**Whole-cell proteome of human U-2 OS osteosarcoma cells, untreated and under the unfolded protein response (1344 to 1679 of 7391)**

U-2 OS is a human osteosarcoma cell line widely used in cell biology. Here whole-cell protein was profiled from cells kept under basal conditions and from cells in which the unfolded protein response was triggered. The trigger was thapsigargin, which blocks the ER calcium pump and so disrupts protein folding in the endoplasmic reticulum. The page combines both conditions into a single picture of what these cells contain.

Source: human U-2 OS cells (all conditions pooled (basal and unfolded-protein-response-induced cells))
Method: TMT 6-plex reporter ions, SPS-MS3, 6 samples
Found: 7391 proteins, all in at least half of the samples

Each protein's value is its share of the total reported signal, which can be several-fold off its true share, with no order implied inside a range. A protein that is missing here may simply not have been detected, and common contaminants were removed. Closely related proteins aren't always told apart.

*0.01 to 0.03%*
symbol	accession	description
AAK1	Q2M2I8	AP2-associated protein kinase 1
ACAA1	P09110	3-ketoacyl-CoA thiolase, peroxisomal
ACAD9	Q9H845	Complex I assembly factor ACAD9, mitochondrial
ACADM	P11310	Medium-chain specific acyl-CoA dehydrogenase, mitochondrial
ACAT2	Q9BWD1	Acetyl-CoA acetyltransferase, cytosolic
ACSL3	O95573	Fatty acid CoA ligase Acsl3
ACTR2	P61160	Actin-related protein 2
ADD1	P35611	Alpha-adducin
ADSS2	P30520	Adenylosuccinate synthetase isozyme 2
AGK	Q53H12	Acylglycerol kinase, mitochondrial
AK4	P27144	Adenylate kinase 4, mitochondrial
AKAP9	Q99996	A-kinase anchor protein 9
ALDH16A1	Q8IZ83	Aldehyde dehydrogenase family 16 member A1
ALDH6A1	Q02252	Methylmalonate-semialdehyde/malonate-semialdehyde dehydrogenase [acylating], mitochondrial
ALYREF	Q86V81	THO complex subunit 4
AMPH	P49418	Amphiphysin
ANP32B	Q92688	Acidic leucine-rich nuclear phosphoprotein 32 family member B
ANXA4	P09525	Annexin A4
APRT	P07741	Adenine phosphoribosyltransferase
AQR	O60306	RNA helicase aquarius
ARFGEF1	Q9Y6D6	Brefeldin A-inhibited guanine nucleotide-exchange protein 1
ARHGEF7	Q14155	Rho guanine nucleotide exchange factor 7
ARID2	Q68CP9	AT-rich interactive domain-containing protein 2
ARL2	P36404	ADP-ribosylation factor-like protein 2
ARPC1A	Q92747	Actin-related protein 2/3 complex subunit 1A
ARPC3	O15145	Actin-related protein 2/3 complex subunit 3
ASH2L	Q9UBL3	Set1/Ash2 histone methyltransferase complex subunit ASH2
ASMTL	O95671	Probable bifunctional dTTP/UTP pyrophosphatase/methyltransferase protein
ASPSCR1	Q9BZE9	Tether containing UBX domain for GLUT4
ATG3	Q9NT62	Ubiquitin-like-conjugating enzyme ATG3
ATP5PD	O75947	ATP synthase peripheral stalk subunit d, mitochondrial
ATP5PO	P48047	ATP synthase peripheral stalk subunit OSCP, mitochondrial
BCAP31	P51572	B-cell receptor-associated protein 31
BCAS2	O75934	Pre-mRNA-splicing factor SPF27
BOD1L1	Q8NFC6	Biorientation of chromosomes in cell division protein 1-like 1
BRAT1	Q6PJG6	Integrator complex assembly factor BRAT1
BUB1B	O60566	Mitotic checkpoint serine/threonine-protein kinase BUB1 beta
BZW1	Q7L1Q6	eIF5-mimic protein 2
CAMK4	Q16566	Calcium/calmodulin-dependent protein kinase type IV
CARM1	Q86X55	Histone-arginine methyltransferase CARM1
CBX5	P45973	Chromobox protein homolog 5
CCZ1B	P86790	Vacuolar fusion protein CCZ1 homolog B
CD44	P16070	CD44 antigen
CDC42BPB	Q9Y5S2	Serine/threonine-protein kinase MRCK beta
CFL2	Q9Y281	Cofilin-2
CHCHD3	Q9NX63	MICOS complex subunit MIC19
CHD1L	Q86WJ1	Chromodomain-helicase-DNA-binding protein 1-like
CHTF18	Q8WVB6	Chromosome transmission fidelity protein 18 homolog
CKB	P12277	Creatine kinase B-type
CLCC1	Q96S66	Chloride channel CLIC-like protein 1
CLPB	Q9H078	Mitochondrial disaggregase
COL4A1	P02462	Collagen alpha-1(IV) chain
COPS3	Q9UNS2	COP9 signalosome complex subunit 3
COPS6	Q7L5N1	COP9 signalosome complex subunit 6
COQ8B	Q96D53	Atypical kinase COQ8B, mitochondrial
CORO1B	Q9BR76	Coronin-1B
CRYZL1	O95825	Quinone oxidoreductase-like protein 1
CTCF	P49711	Transcriptional repressor CTCF
CTDP1	Q9Y5B0	RNA polymerase II subunit A C-terminal domain phosphatase
CTDSPL2	Q05D32	CTD small phosphatase-like protein 2
CTR9	Q6PD62	RNA polymerase-associated protein CTR9 homolog
CUL5	Q93034	Cullin-5
CXorf49	A8MYA2	Uncharacterized protein CXorf49
CYP51A1	Q16850	Lanosterol 14-alpha demethylase
DARS2	Q6PI48	Aspartate--tRNA ligase, mitochondrial
DCK	P27707	Deoxycytidine kinase
DCTN4	Q9UJW0	Dynactin subunit 4
DDX20	Q9UHI6	Probable ATP-dependent RNA helicase DDX20
DDX47	Q9H0S4	Probable ATP-dependent RNA helicase DDX47
DDX50	Q9BQ39	ATP-dependent RNA helicase DDX50
DERA	Q9Y315	Deoxyribose-phosphate aldolase
DFFA	O00273	DNA fragmentation factor subunit alpha
DHX37	Q8IY37	Probable ATP-dependent RNA helicase DHX37
DHX38	Q92620	Pre-mRNA-splicing factor ATP-dependent RNA helicase PRP16
DLST	P36957	Dihydrolipoyllysine-residue succinyltransferase component of 2-oxoglutarate dehydrogenase complex, mitochondrial
DNAJB12	Q9NXW2	DnaJ homolog subfamily B member 12
DNAJC2	Q99543	DnaJ homolog subfamily C member 2
DNM2	P50570	Dynamin-2
DOCK1	Q14185	Dedicator of cytokinesis protein 1
DPF2	Q92785	Zinc finger protein ubi-d4
DRG2	P55039	Developmentally-regulated GTP-binding protein 2
EGLN1	Q9GZT9	Egl nine homolog 1
EIF3F	O00303	Eukaryotic translation initiation factor 3 subunit F
EIF3K	Q9UBQ5	Eukaryotic translation initiation factor 3 subunit K
EIF5A	P63241	Eukaryotic translation initiation factor 5A-1
ELMO2	Q96JJ3	Engulfment and cell motility protein 2
ELOC	Q15369	Elongin-C
EMD	P50402	Emerin
ENSA	O43768	Alpha-endosulfine
EPHA2	P29317	Ephrin type-A receptor 2
EPHX1	P07099	Epoxide hydrolase 1
ERP44	Q9BS26	Endoplasmic reticulum resident protein 44
ESF1	Q9H501	ESF1 homolog
ETHE1	O95571	Persulfide dioxygenase ETHE1, mitochondrial
FAM114A1	Q8IWE2	Protein NOXP20
FAM114A2	Q9NRY5	Protein FAM114A2
FAM91A1	Q658Y4	Protein FAM91A1
FANCD2	Q9BXW9	Fanconi anemia group D2 protein
FARSA	Q9Y285	Phenylalanine--tRNA ligase alpha subunit
FKBP15	Q5T1M5	FK506-binding protein 15
FKBP9	O95302	Peptidyl-prolyl cis-trans isomerase FKBP9
FLOT1	O75955	Flotillin-1
GAPVD1	Q14C86	GTPase-activating protein and VPS9 domain-containing protein 1
GBE1	Q04446	1,4-alpha-glucan-branching enzyme
GEMIN4	P57678	Gem-associated protein 4
GFUS	Q13630	GDP-L-fucose synthase
GIGYF2	Q6Y7W6	GRB10-interacting GYF protein 2
GINS4	Q9BRT9	DNA replication complex GINS protein SLD5
GIPC1	O14908	PDZ domain-containing protein GIPC1
GLO1	Q04760	Lactoylglutathione lyase
GNA11	P29992	Guanine nucleotide-binding protein subunit alpha-11
GNAI2	P04899	Guanine nucleotide-binding protein G(i) subunit alpha-2
GNE	Q9Y223	Bifunctional UDP-N-acetylglucosamine 2-epimerase/N-acetylmannosamine kinase
GNPDA1	P46926	Glucosamine-6-phosphate deaminase 1
GNS	P15586	N-acetylglucosamine-6-sulfatase
GPHN	Q9NQX3	Gephyrin
GRHPR	Q9UBQ7	Glyoxylate reductase/hydroxypyruvate reductase
GRIPAP1	Q4V328	GRIP1-associated protein 1
GRPEL1	Q9HAV7	GrpE protein homolog 1, mitochondrial
GSDMD	P57764	Gasdermin-D
GSK3B	P49841	Glycogen synthase kinase-3 beta
GSTO1	P78417	Glutathione S-transferase omega-1
GTF3C3	Q9Y5Q9	General transcription factor 3C polypeptide 3
GTF3C4	Q9UKN8	General transcription factor 3C polypeptide 4
HELLS	Q9NRZ9	Lymphoid-specific helicase
HEXA	P06865	Beta-hexosaminidase subunit alpha
HSD17B11	Q8NBQ5	Estradiol 17-beta-dehydrogenase 11
HSDL2	Q6YN16	Hydroxysteroid dehydrogenase-like protein 2
HSPA14	Q0VDF9	Heat shock 70 kDa protein 14
IGBP1	P78318	Immunoglobulin-binding protein 1
IGF2BP2	Q9Y6M1	Insulin-like growth factor 2 mRNA-binding protein 2
IK	Q13123	Protein Red
IKBIP	Q70UQ0	Inhibitor of nuclear factor kappa-B kinase-interacting protein
IL18	Q14116	Interleukin-18
ILVBL	A1L0T0	2-hydroxyacyl-CoA lyase 2
IMPA1	P29218	Inositol monophosphatase 1
INTS1	Q8N201	Integrator complex subunit 1
INTS3	Q68E01	Integrator complex subunit 3
IRF2BP2	Q7Z5L9	Interferon regulatory factor 2-binding protein 2
ITGA5	P08648	Integrin alpha-5
ITGB5	P18084	Integrin beta-5
ITSN2	Q9NZM3	Intersectin-2
KIN	O60870	DNA/RNA-binding protein KIN17
LARP7	Q4G0J3	La-related protein 7
LBR	Q14739	Delta(14)-sterol reductase LBR
LIG3	P49916	DNA ligase 3
LIMS1	P48059	LIM and senescent cell antigen-like-containing domain protein 1
LLGL1	Q15334	Lethal(2) giant larvae protein homolog 1
LMAN2	Q12907	Vesicular integral-membrane protein VIP36
LSG1	Q9H089	Large subunit GTPase 1 homolog
LSM14B	Q9BX40	Protein LSM14 homolog B
LUC7L3	O95232	Luc7-like protein 3
MAN2A1	Q16706	Alpha-mannosidase 2
MBD2	Q9UBB5	Methyl-CpG-binding domain protein 2
MEPCE	Q7L2J0	7SK snRNA methylphosphate capping enzyme
METAP1	P53582	Methionine aminopeptidase 1
METTL3	Q86U44	N(6)-adenosine-methyltransferase catalytic subunit METTL3
MIA3	Q5JRA6	Transport and Golgi organization protein 1 homolog
MICAL3	Q7RTP6	[F-actin]-monooxygenase MICAL3
MICALL2	Q8IY33	MICAL-like protein 2
MON2	Q7Z3U7	Protein MON2 homolog
MRPL44	Q9H9J2	Large ribosomal subunit protein mL44
MRPL9	Q9BYD2	Large ribosomal subunit protein bL9m
MRPS23	Q9Y3D9	Small ribosomal subunit protein mS23
MRPS9	P82933	Small ribosomal subunit protein uS9m
MTA1	Q13330	Metastasis-associated protein MTA1
MYG1	Q9HB07	MYG1 exonuclease
MYO6	Q9UM54	Unconventional myosin-VI
MYO9B	Q13459	Unconventional myosin-IXb
NACA	E9PAV3	Nascent polypeptide-associated complex subunit alpha, muscle-specific form
NAGK	Q9UJ70	N-acetyl-D-glucosamine kinase
NDUFA9	Q16795	NADH dehydrogenase [ubiquinone] 1 alpha subcomplex subunit 9, mitochondrial
NDUFS2	O75306	NADH dehydrogenase [ubiquinone] iron-sulfur protein 2, mitochondrial
NELFCD	Q8IXH7	Negative elongation factor C/D
NEMF	O60524	Ribosome quality control complex subunit NEMF
NF2	P35240	Merlin
NHLRC2	Q8NBF2	NHL repeat-containing protein 2
NHP2	Q9NX24	H/ACA ribonucleoprotein complex subunit 2
NHSL3	Q9P206	NHS-like protein 3
NIBAN2	Q96TA1	Protein Niban 2
NKRF	O15226	NF-kappa-B-repressing factor
NMT1	P30419	Glycylpeptide N-tetradecanoyltransferase 1
NNMT	P40261	Nicotinamide N-methyltransferase
NOC2L	Q9Y3T9	Nucleolar complex protein 2 homolog
NRBP1	Q9UHY1	Nuclear receptor-binding protein
NUCB2	P80303	Nucleobindin-2
NUDCD3	Q8IVD9	NudC domain-containing protein 3
NUDT1	P36639	Oxidized purine nucleoside triphosphate hydrolase
NUFIP2	Q7Z417	FMR1-interacting protein NUFIP2
OGA	O60502	Protein O-GlcNAcase
OGDH	Q02218	2-oxoglutarate dehydrogenase complex component E1
ORC2	Q13416	Origin recognition complex subunit 2
OTUB1	Q96FW1	Ubiquitin thioesterase OTUB1
OXCT1	P55809	Succinyl-CoA:3-ketoacid coenzyme A transferase 1, mitochondrial
P3H1	Q32P28	Prolyl 3-hydroxylase 1
PAFAH1B1	P43034	Platelet-activating factor acetylhydrolase IB subunit beta
PAGE2	Q7Z2X7	P antigen family member 2
PAPSS1	O43252	Bifunctional 3'-phosphoadenosine 5'-phosphosulfate synthase 1
PAPSS2	O95340	Bifunctional 3'-phosphoadenosine 5'-phosphosulfate synthase 2
PARN	O95453	Poly(A)-specific ribonuclease PARN
PATL1	Q86TB9	Protein PAT1 homolog 1
PBDC1	Q9BVG4	Protein PBDC1
PBK	Q96KB5	Lymphokine-activated killer T-cell-originated protein kinase
PCYOX1	Q9UHG3	Prenylcysteine oxidase 1
PDCD4	Q53EL6	Programmed cell death protein 4
PDCD5	O14737	Programmed cell death protein 5
PDIA5	Q14554	Protein disulfide-isomerase A5
PFDN4	Q9NQP4	Prefoldin subunit 4
PGM2L1	Q6PCE3	Glucose 1,6-bisphosphate synthase
PGP	A6NDG6	Glycerol-3-phosphate phosphatase
PIGT	Q969N2	GPI-anchor transamidase component PIGT
PKN2	Q16513	Serine/threonine-protein kinase N2
PLPBP	O94903	Pyridoxal phosphate homeostasis protein
PLRG1	O43660	Pleiotropic regulator 1
PLS1	Q14651	Plastin-1
POLD2	P49005	DNA polymerase delta subunit 2
POLR1B	Q9H9Y6	DNA-directed RNA polymerase I subunit RPA2
POLR1E	Q9GZS1	DNA-directed RNA polymerase I subunit RPA49
POLR3A	O14802	DNA-directed RNA polymerase III subunit RPC1
POP1	Q99575	Ribonucleases P/MRP protein subunit POP1
PPIH	O43447	Peptidyl-prolyl cis-trans isomerase H
PPP1R10	Q96QC0	Serine/threonine-protein phosphatase 1 regulatory subunit 10
PPP1R7	Q15435	Protein phosphatase 1 regulatory subunit 7
PPP1R8	Q12972	Nuclear inhibitor of protein phosphatase 1
PRKAG1	P54619	5'-AMP-activated protein kinase subunit gamma-1
PRPF31	Q8WWY3	U4/U6 small nuclear ribonucleoprotein Prp31
PRPS2	P11908	Ribose-phosphate pyrophosphokinase 2
PRRC2B	Q5JSZ5	Protein PRRC2B
PSMB1	P20618	Proteasome subunit beta type-1
PSMB3	P49720	Proteasome subunit beta type-3
PSMD8	P48556	26S proteasome non-ATPase regulatory subunit 8
PTCD3	Q96EY7	Small ribosomal subunit protein mS39
PTGES2	Q9H7Z7	Prostaglandin E synthase 2
PTGES3	Q15185	Prostaglandin E synthase 3
PTPA	Q15257	Serine/threonine-protein phosphatase 2A activator
PTPN1	P18031	Tyrosine-protein phosphatase non-receptor type 1
PUM3	Q15397	Pumilio homolog 3
PURA	Q00577	Transcriptional activator protein Pur-alpha
PUS1	Q9Y606	Pseudouridylate synthase 1 homolog
PWP2	Q15269	Periodic tryptophan protein 2 homolog
PXN	P49023	Paxillin
PYM1	Q9BRP8	Partner of Y14 and mago
RAB10	P61026	Ras-related protein Rab-10
RAB14	P61106	Ras-related protein Rab-14
RAC1	P63000	Ras-related C3 botulinum toxin substrate 1
RAD21	O60216	Double-strand-break repair protein rad21 homolog
RBBP4	Q09028	Histone-binding protein RBBP4
RBM19	Q9Y4C8	Probable RNA-binding protein 19
RBP1	P09455	Retinol-binding protein 1
RCN2	Q14257	Reticulocalbin-2
RFC3	P40938	Replication factor C subunit 3
RFC5	P40937	Replication factor C subunit 5
RHOG	P84095	Rho-related GTP-binding protein RhoG
RMDN1	Q96DB5	Regulator of microtubule dynamics protein 1
RNASEH2A	O75792	Ribonuclease H2 subunit A
RPL14	P50914	Large ribosomal subunit protein eL14
RPL18	Q07020	Large ribosomal subunit protein eL18
RPL21	P46778	Large ribosomal subunit protein eL21
RPL24	P83731	Large ribosomal subunit protein eL24
RPL28	P46779	Large ribosomal subunit protein eL28
RPL35A	P18077	Large ribosomal subunit protein eL33
RPS14	P62263	Small ribosomal subunit protein uS11
RPS18	P62269	Small ribosomal subunit protein uS13
RPS6KA1	Q15418	Ribosomal protein S6 kinase alpha-1
RRP1	P56182	Ribosomal RNA processing protein 1 homolog A
RRS1	Q15050	Ribosome biogenesis regulatory protein homolog
RTF2	Q9BY42	Replication termination factor 2
SAAL1	Q96ER3	Protein SAAL1
SAP30BP	Q9UHR5	SAP30-binding protein
SEC13	P55735	Protein SEC13 homolog
SEC24D	O94855	Protein transport protein Sec24D
SEL1L	Q9UBV2	Protein sel-1 homolog 1
SH3BGRL	O75368	Adapter SH3BGRL
SH3KBP1	Q96B97	SH3 domain-containing kinase-binding protein 1
SHCBP1	Q8NEM2	SHC SH2 domain-binding protein 1
SHTN1	A0MZ66	Shootin-1
SMARCA1	P28370	SWI/SNF-related matrix-associated actin-dependent regulator of chromatin subfamily A member 1
SMPD4	Q9NXE4	Sphingomyelin phosphodiesterase 4
SMYD5	Q6GMV2	Protein-lysine N-trimethyltransferase SMYD5
SNX5	Q9Y5X3	Sorting nexin-5
SNX9	Q9Y5X1	Sorting nexin-9
SORD	Q00796	Sorbitol dehydrogenase
SPAG5	Q96R06	Sperm-associated antigen 5
SPATS2L	Q9NUQ6	SPATS2-like protein
SRPRB	Q9Y5M8	Signal recognition particle receptor subunit beta
SRSF11	Q05519	Serine/arginine-rich splicing factor 11
SRSF5	Q13243	Serine/arginine-rich splicing factor 5
SRSF9	Q13242	Serine/arginine-rich splicing factor 9
SUMF2	Q8NBJ7	Inactive C-alpha-formylglycine-generating enzyme 2
SURF6	O75683	Surfeit locus protein 6
SYNPO	Q8N3V7	Synaptopodin
TACC3	Q9Y6A5	Transforming acidic coiled-coil-containing protein 3
TBC1D1	Q86TI0	TBC1 domain family member 1
TBC1D23	Q9NUY8	TBC1 domain family member 23
TBCB	Q99426	Tubulin-folding cofactor B
TBL2	Q9Y4P3	Transducin beta-like protein 2
THOC2	Q8NI27	THO complex subunit 2
THUMPD1	Q9NXG2	THUMP domain-containing protein 1
THYN1	Q9P016	Thymocyte nuclear protein 1
TIMELESS	Q9UNS1	Protein timeless homolog
TM9SF3	Q9HD45	Transmembrane 9 superfamily member 3
TMED7	Q9Y3B3	Transmembrane emp24 domain-containing protein 7
TMEM214	Q6NUQ4	Transmembrane protein 214
TNIP1	Q15025	TNFAIP3-interacting protein 1
TNS3	Q68CZ2	Tensin-3
TRAPPC3	O43617	Trafficking protein particle complex subunit 3
TRIP6	Q15654	Thyroid receptor-interacting protein 6
TRMT2A	Q8IZ69	tRNA (uracil-5-)-methyltransferase homolog A
TRNT1	Q96Q11	CCA tRNA nucleotidyltransferase 1, mitochondrial
TSFM	P43897	Elongation factor Ts, mitochondrial
TSR1	Q2NL82	Pre-rRNA-processing protein TSR1 homolog
TUBB6	Q9BUF5	Tubulin beta-6 chain
TUBG1	P23258	Tubulin gamma-1 chain
TXNDC9	O14530	Thioredoxin domain-containing protein 9
UAP1	Q16222	UDP-N-acetylhexosamine pyrophosphorylase
UBAP2	Q5T6F2	Ubiquitin-associated protein 2
UBE2M	P61081	NEDD8-conjugating enzyme Ubc12
UBR7	Q8N806	Putative E3 ubiquitin-protein ligase UBR7
UFD1	Q92890	Ubiquitin recognition factor in ER-associated degradation protein 1
UQCRFS1	P47985	Cytochrome b-c1 complex subunit Rieske, mitochondrial
UTP6	Q9NYH9	U3 small nucleolar RNA-associated protein 6 homolog
VAT1L	Q9HCJ6	Synaptic vesicle membrane protein VAT-1 homolog-like
VPS29	Q9UBQ0	Vacuolar protein sorting-associated protein 29
VPS4B	O75351	Vacuolar protein sorting-associated protein 4B
WAPL	Q7Z5K2	Wings apart-like protein homolog
WASF2	Q9Y6W5	Actin-binding protein WASF2
WDR11	Q9BZH6	WD repeat-containing protein 11
WDR36	Q8NI36	WD repeat-containing protein 36
WDR46	O15213	WD repeat-containing protein 46
WDR70	Q9NW82	WD repeat-containing protein 70
XRN1	Q8IZH2	5'-3' exoribonuclease 1
YBX3	P16989	Y-box-binding protein 3
ZC2HC1A	Q96GY0	Zinc finger C2HC domain-containing protein 1A
ZCCHC8	Q6NZY4	Zinc finger CCHC domain-containing protein 8
ZMYND8	Q9ULU4	MYND-type zinc finger-containing chromatin reader ZMYND8
ZPR1	O75312	Zinc finger protein ZPR1